Signal peptidase complex subunit 3 (SPC3), Saccharomyces cerevisiae [Q12133]

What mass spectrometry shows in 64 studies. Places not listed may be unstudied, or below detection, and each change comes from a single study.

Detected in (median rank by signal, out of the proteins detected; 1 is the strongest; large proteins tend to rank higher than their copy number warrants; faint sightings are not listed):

cultured cells  rank 1500 of 3500 (52 studies, middle half 1300 to 1800)
meiotic cells  rank 1300 of 2600 (1 study)

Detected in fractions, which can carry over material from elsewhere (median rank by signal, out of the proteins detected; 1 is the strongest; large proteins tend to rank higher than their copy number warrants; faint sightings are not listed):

cultured cells, vacuolar membrane  rank 280 of 2600 (1 study)
cultured cells, 6,000 g pellet  rank 460 of 4000 (1 study)
cultured cells, ER membranes, Rtn1 immunoisolation  rank 320 of 1600 (1 study)
cultured cells, 1,000 g pellet  rank 570 of 3900 (1 study)
cultured cells, 3,000 g pellet  rank 590 of 3900 (1 study)
cultured cells, vacuoles  rank 460 of 2100 (1 study)
cultured cells, ER membranes, Elo3 immunoisolation  rank 490 of 2100 (1 study)
cultured cells, 12,000 g pellet  rank 760 of 3600 (1 study)
cultured cells, nucleus  rank 780 of 3300 (1 study)
cultured cells, mitochondria  rank 770 of 3000 (3 studies, 630 to 810)
cultured cells, insoluble fraction  rank 800 of 2800 (1 study)

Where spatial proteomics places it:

endoplasmic reticulum  yeast cells

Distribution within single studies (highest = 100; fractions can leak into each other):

fractions of cultured cells: ER membranes, Rtn1 immunoisolation 100, carbonate-washed membranes 19, crude membranes 7, whole 4
fractions of cultured cells: 6,000 g pellet 100, 3,000 g pellet 88, 1,000 g pellet 82, 12,000 g pellet 44, down to 24,000 g pellet 7

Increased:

tunicamycin (4 h) vs untreated, in wild-type Saccharomyces cerevisiae cells grown in SCD medium: 1.5x (n=4)
nitrogen limitation (C/N 30) vs carbon limitation, in Saccharomyces cerevisiae chemostat cultures at dilution rate 0.2 per hour: 2.1x (n=2)
nitrogen limitation (C/N 50) vs carbon limitation, in Saccharomyces cerevisiae chemostat cultures at dilution rate 0.2 per hour: 3x (n=2)
nitrogen limitation (C/N 115) vs carbon limitation, in Saccharomyces cerevisiae chemostat cultures at dilution rate 0.2 per hour: 5.2x (n=2)
2 ug/ml tunicamycin (3 h) vs untreated, in whole-cell homogenate of Saccharomyces cerevisiae (strain SSY122) cells grown in SCD medium: 1.6x (n=3)

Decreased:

37 °C for 60 min vs 25 °C, Hsf1-depleted Msn2/4-deleted cells, in Saccharomyces cerevisiae cells: 1.6x (n=3)

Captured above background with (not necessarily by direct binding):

His-Hsc82 pull-down vs untagged strain pull-down, in cobalt-affinity pull-downs from UV-irradiated Saccharomyces cerevisiae W303 cells: quantified only in His-Hsc82 WT (n=3)
ALFA-tagged Lcb1 pull-down vs untagged control pull-down, in anti-ALFA pull-downs from Saccharomyces cerevisiae cells: 5.1x (n=3)
ALFA-tagged Lcb1 lacking transmembrane helix 1 pull-down vs untagged control pull-down, in anti-ALFA pull-downs from Saccharomyces cerevisiae cells: 2.8x (n=3)

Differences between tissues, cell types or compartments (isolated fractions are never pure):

Elo3-isolated ER membranes vs whole cell lysate, in Saccharomyces cerevisiae cells expressing Elo3 bait grown in SCD complete medium: 16x higher (n=3)
Rtn1-isolated ER membranes vs whole cell lysate, in Saccharomyces cerevisiae cells expressing Rtn1 bait grown in SCD complete medium: 16x higher (n=3)